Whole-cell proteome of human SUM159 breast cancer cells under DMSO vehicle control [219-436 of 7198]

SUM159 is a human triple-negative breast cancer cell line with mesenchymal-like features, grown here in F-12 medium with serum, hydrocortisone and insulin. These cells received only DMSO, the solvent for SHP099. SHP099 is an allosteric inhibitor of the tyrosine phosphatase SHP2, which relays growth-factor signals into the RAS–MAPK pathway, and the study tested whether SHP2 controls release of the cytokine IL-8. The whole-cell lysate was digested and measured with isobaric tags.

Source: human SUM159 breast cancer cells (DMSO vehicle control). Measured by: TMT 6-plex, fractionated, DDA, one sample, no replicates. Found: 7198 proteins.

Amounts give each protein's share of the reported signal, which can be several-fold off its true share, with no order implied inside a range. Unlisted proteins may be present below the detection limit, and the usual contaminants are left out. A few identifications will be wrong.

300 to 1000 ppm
Symbol,Accession,Protein name
ABCE1,P61221,ATP-binding cassette sub-family E member 1
ABCF1,Q8NE71,ATP-binding cassette sub-family F member 1
ABCF2,Q9UG63,ATP-binding cassette sub-family F member 2
ACAT1,P24752,"Acetyl-CoA acetyltransferase, mitochondrial"
ACO2,A2A274,"Aconitate hydratase, mitochondrial"
ACTC1,P68032,"Actin, alpha cardiac muscle 1"
ADAR,P55265,Double-stranded RNA-specific adenosine deaminase
AFG3L2,Q9Y4W6,Mitochondrial inner membrane m-AAA protease component AFG3L2
AHCY,P23526,Adenosylhomocysteinase
ANLN,Q9NQW6,Anillin
ANP32A,P39687,Acidic leucine-rich nuclear phosphoprotein 32 family member A
ANXA6,P08133,Annexin A6
ATAD3A,Q9NVI7,ATPase family AAA domain-containing protein 3A
BCAP31,P51572,B-cell receptor-associated protein 31
BTF3,P20290,Transcription factor BTF3
BZW1,Q7L1Q6,eIF5-mimic protein 2
BZW2,Q9Y6E2,eIF5-mimic protein 1
CACYBP,Q9HB71,Calcyclin-binding protein
CALU,O43852,Calumenin
CAPN2,P17655,Calpain-2 catalytic subunit
CAPRIN1,Q14444,Caprin-1
CAPZB,B1AK88,"Capping protein (Actin filament) muscle Z-line, beta, isoform CRA_d"
CCT6A,P40227,T-complex protein 1 subunit zeta
CDC37,Q16543,Hsp90 co-chaperone Cdc37
CLIC4,Q9Y696,Chloride intracellular channel protein 4
CLIP1,P30622,CAP-Gly domain-containing linker protein 1
CNOT1,A5YKK6,CCR4-NOT transcription complex subunit 1
COL6A3,P12111,Collagen alpha-3(VI) chain
COPA,P53621,Coatomer subunit alpha
COPB1,P53618,Coatomer subunit beta
COPB2,P35606,Coatomer subunit beta'
COPG1,Q9Y678,Coatomer subunit gamma-1
CSRP1,P21291,Cysteine and glycine-rich protein 1
CUL4B,K4DI93,"Cullin 4B, isoform CRA_e"
DARS1,P14868,"Aspartate--tRNA ligase, cytoplasmic"
DDB1,Q16531,DNA damage-binding protein 1
DDX1,Q92499,ATP-dependent RNA helicase DDX1
DDX17,Q92841,Probable ATP-dependent RNA helicase DDX17
DDX18,Q9NVP1,ATP-dependent RNA helicase DDX18
DDX24,Q9GZR7,ATP-dependent RNA helicase DDX24
DDX46,A0A0C4DG89,Probable ATP-dependent RNA helicase DDX46
DHX15,O43143,ATP-dependent RNA helicase DHX15
DIAPH1,A0A0G2JH68,Protein diaphanous homolog 1
DLD,P09622,"Dihydrolipoyl dehydrogenase, mitochondrial"
DNMT1,P26358,DNA (cytosine-5)-methyltransferase 1
DPYSL2,A0A1C7CYX9,Dihydropyrimidinase-related protein 2
EEF1B2,P24534,Elongation factor 1-beta
EFTUD2,Q15029,116 kDa U5 small nuclear ribonucleoprotein component
EIF2S3,P41091,Eukaryotic translation initiation factor 2 subunit 3
EIF3B,P55884,Eukaryotic translation initiation factor 3 subunit B
EIF3D,O15371,Eukaryotic translation initiation factor 3 subunit D
EIF3J,O75822,Eukaryotic translation initiation factor 3 subunit J
EIF3L,B0QY89,Eukaryotic translation initiation factor 3 subunit L
EIF4A3,P38919,Eukaryotic initiation factor 4A-III
EIF4G2,D3DQV9,Eukaryotic translation initiation factor 4 gamma 2
EIF5,P55010,Eukaryotic translation initiation factor 5
FN1,P02751,Fibronectin
FSCN1,Q16658,Fascin
G3BP1,Q13283,Ras GTPase-activating protein-binding protein 1
G6PD,P11413,Glucose-6-phosphate 1-dehydrogenase
GANAB,Q14697,Neutral alpha-glucosidase AB
GARS1,P41250,Glycine--tRNA ligase
GART,P22102,Trifunctional purine biosynthetic protein adenosine-3
GBE1,Q04446,"1,4-alpha-glucan-branching enzyme"
GEMIN5,Q8TEQ6,Gem-associated protein 5
GMPS,P49915,GMP synthase [glutamine-hydrolyzing]
GOLGA4,Q13439,Golgin subfamily A member 4
GOLGB1,Q14789,Golgin subfamily B member 1
GOT2,P00505,"Aspartate aminotransferase, mitochondrial"
GSPT1,P15170,Eukaryotic peptide chain release factor GTP-binding subunit ERF3A
GSTP1,P09211,Glutathione S-transferase P
GTF2I,P78347,General transcription factor II-I
GTPBP4,Q9BZE4,GTP-binding protein 4
H2BC13,Q99880,Histone H2B type 1-L
HDGF,P51858,Hepatoma-derived growth factor
HEATR1,Q9H583,HEAT repeat-containing protein 1
HMGB2,P26583,High mobility group protein B2
HMOX1,P09601,Heme oxygenase 1
HNRNPDL,A0A087WUK2,Heterogeneous nuclear ribonucleoprotein D-like
HNRNPH1,G8JLB6,Heterogeneous nuclear ribonucleoprotein H
HNRNPL,P14866,Heterogeneous nuclear ribonucleoprotein L
HNRNPR,O43390,Heterogeneous nuclear ribonucleoprotein R
HNRNPUL2,Q1KMD3,Heterogeneous nuclear ribonucleoprotein U-like protein 2
HSPE1,P61604,"10 kDa heat shock protein, mitochondrial"
HSPE1-MOB4,S4R3N1,HSPE1-MOB4 readthrough
HUWE1,Q7Z6Z7,E3 ubiquitin-protein ligase HUWE1
HYOU1,Q9Y4L1,Hypoxia up-regulated protein 1
IMMT,Q16891,MICOS complex subunit MIC60
IPO5,O00410,Importin-5
ITGB1,P05556,Integrin beta-1
ITPR3,Q14573,"Inositol 1,4,5-trisphosphate-gated calcium channel ITPR3"
KARS1,Q15046,Lysine--tRNA ligase
KHDRBS1,Q07666,"KH domain-containing, RNA-binding, signal transduction-associated protein 1"
KHSRP,Q92945,Far upstream element-binding protein 2
KLC1,G3V3H3,Kinesin light chain 1
KPNB1,Q14974,Importin subunit beta-1
LAP3,P28838,Cytosol aminopeptidase
LARP1,Q6PKG0,La-related protein 1
LETM1,O95202,Mitochondrial proton/calcium exchanger protein
LGALS1,P09382,Galectin-1
LIMA1,Q9UHB6,LIM domain and actin-binding protein 1
LMNB2,Q03252,Lamin-B2
LRRC59,Q96AG4,Leucine-rich repeat-containing protein 59
LTA4H,P09960,Leukotriene A-4 hydrolase
MAT2A,P31153,S-adenosylmethionine synthase isoform type-2
MCM3,P25205,DNA replication licensing factor MCM3
MCM4,P33991,DNA replication licensing factor MCM4
MDH1,P40925,"Malate dehydrogenase, cytoplasmic"
MDN1,Q9NU22,Midasin
MTDH,Q86UE4,Protein LYRIC
MTREX,P42285,Exosome RNA helicase MTR4
MVP,Q14764,Major vault protein
MYL12A,J3QRS3,Myosin regulatory light chain 12A
NAMPT,P43490,Nicotinamide phosphoribosyltransferase
NARS1,O43776,"Asparagine--tRNA ligase, cytoplasmic"
NAT10,Q9H0A0,RNA cytidine acetyltransferase
NOLC1,Q14978,Nucleolar and coiled-body phosphoprotein 1
NONO,Q15233,Non-POU domain-containing octamer-binding protein
NOP2,P46087,28S rRNA (cytosine(4447)-C(5))-methyltransferase
NOP56,O00567,Nucleolar protein 56
NOP58,Q9Y2X3,Nucleolar protein 58
NUDC,Q9Y266,Nuclear migration protein nudC
OLA1,J3KQ32,Obg-like ATPase 1
PABPC4,Q13310,Polyadenylate-binding protein 4
PARK7,Q99497,Parkinson disease protein 7
PDCD11,Q14690,Protein RRP5 homolog
PDCD6IP,Q8WUM4,Programmed cell death 6-interacting protein
PES1,O00541,Pescadillo homolog
PFKP,Q01813,"ATP-dependent 6-phosphofructokinase, platelet type"
PGD,P52209,"6-phosphogluconate dehydrogenase, decarboxylating"
PHB1,P35232,Prohibitin 1
PHB2,Q99623,Prohibitin-2
PLIN3,O60664,Perilipin-3
PLS3,P13797,Plastin-3
PNN,Q9H307,Pinin
PPA1,Q15181,Inorganic pyrophosphatase
PPP1R12A,O14974,Protein phosphatase 1 regulatory subunit 12A
PPP2R1A,P30153,Serine/threonine-protein phosphatase 2A 65 kDa regulatory subunit A alpha isoform
PSAP,C9JIZ6,Prosaposin
PSMC1,P62191,26S proteasome regulatory subunit 4
PSMC2,P35998,26S proteasome regulatory subunit 7
PSMC3,P17980,26S proteasome regulatory subunit 6A
PSMC5,P62195,26S proteasome regulatory subunit 8
PSMD1,Q99460,26S proteasome non-ATPase regulatory subunit 1
PSMD12,O00232,26S proteasome non-ATPase regulatory subunit 12
PSMD3,O43242,26S proteasome non-ATPase regulatory subunit 3
PSME1,Q06323,Proteasome activator complex subunit 1
PTBP1,P26599,Polypyrimidine tract-binding protein 1
PYGB,P11216,"Glycogen phosphorylase, brain form"
RAD50,Q92878,DNA repair protein RAD50
RAN,J3KQE5,GTP-binding nuclear protein Ran
RBM25,P49756,RNA-binding protein 25
RBMX,P38159,"RNA-binding motif protein, X chromosome"
RNH1,P13489,Ribonuclease inhibitor
RPL11,P62913,Large ribosomal subunit protein uL5
RPL15,P61313,Large ribosomal subunit protein eL15
RPL17,P18621,Large ribosomal subunit protein uL22
RPL18,J3QQ67,60S ribosomal protein L18
RPL23,P62829,Large ribosomal subunit protein uL14
RPL23A,P62750,Large ribosomal subunit protein uL23
RPL28,P46779,Large ribosomal subunit protein eL28
RPL36,Q9Y3U8,Large ribosomal subunit protein eL36
RPL7A,P62424,Large ribosomal subunit protein eL8
RPLP0,P05388,Large ribosomal subunit protein uL10
RPS10,P46783,Small ribosomal subunit protein eS10
RPS13,P62277,Small ribosomal subunit protein uS15
RPS16,P62249,Small ribosomal subunit protein uS9
RPS18,P62269,Small ribosomal subunit protein uS13
RPS6,P62753,Small ribosomal subunit protein eS6
RPS7,P62081,Small ribosomal subunit protein eS7
RPSA,A0A0C4DG17,40S ribosomal protein SA
RRP12,Q5JTH9,RRP12-like protein
RSL1D1,O76021,Ribosomal L1 domain-containing protein 1
RTCB,Q9Y3I0,RNA-splicing ligase RtcB homolog
RUVBL1,Q9Y265,RuvB-like 1
RUVBL2,Q9Y230,RuvB-like 2
SAFB,Q15424,Scaffold attachment factor B1
SEC31A,D6REX3,Protein transport protein Sec31A
SEPTIN9,Q9UHD8,Septin-9
SF3A1,Q15459,Splicing factor 3A subunit 1
SF3B2,Q13435,Splicing factor 3B subunit 2
SF3B3,Q15393,Splicing factor 3B subunit 3
SFN,P31947,14-3-3 protein sigma
SHMT2,P34897,"Serine hydroxymethyltransferase, mitochondrial"
SLC25A3,Q00325,Solute carrier family 25 member 3
SLC25A5,P05141,ADP/ATP translocase 2
SLK,Q9H2G2,STE20-like serine/threonine-protein kinase
SMC2,O95347,Structural maintenance of chromosomes protein 2
SMC4,Q9NTJ3,Structural maintenance of chromosomes protein 4
SOD2,A0A0C4DFU2,Superoxide dismutase
SPAG9,A0A087X2D8,C-Jun-amino-terminal kinase-interacting protein 4
SRRM2,Q9UQ35,Serine/arginine repetitive matrix protein 2
SRRT,Q9BXP5,Serrate RNA effector molecule homolog
SSRP1,Q08945,FACT complex subunit SSRP1
ST13,P50502,Hsc70-interacting protein
STMN1,P16949,Stathmin
SUB1,P53999,Activated RNA polymerase II transcriptional coactivator p15
TARS1,P26639,"Threonine--tRNA ligase 1, cytoplasmic"
TFRC,P02786,Transferrin receptor protein 1
THRAP3,Q9Y2W1,Thyroid hormone receptor-associated protein 3
TNKS1BP1,Q9C0C2,182 kDa tankyrase-1-binding protein
TNPO1,Q92973,Transportin-1
TPT1,A0A0B4J2C3,Translationally-controlled tumor protein
TXN,P10599,Thioredoxin
UBA2,Q9UBT2,SUMO-activating enzyme subunit 2
UBR4,Q5T4S7,E3 ubiquitin-protein ligase UBR4
USO1,O60763,General vesicular transport factor p115
USP9X,Q93008,Ubiquitin carboxyl-terminal hydrolase 9X
UTP14A,Q9BVJ6,U3 small nucleolar RNA-associated protein 14 homolog A
UTP20,O75691,Small subunit processome component 20 homolog
VDAC2,P45880,Non-selective voltage-gated ion channel VDAC2
WDR1,O75083,WD repeat-containing protein 1
XPO1,O14980,Exportin-1
XRN2,Q9H0D6,5'-3' exoribonuclease 2
YARS1,P54577,"Tyrosine--tRNA ligase, cytoplasmic"
YWHAG,P61981,14-3-3 protein gamma
YWHAH,Q04917,14-3-3 protein eta
YWHAQ,P27348,14-3-3 protein theta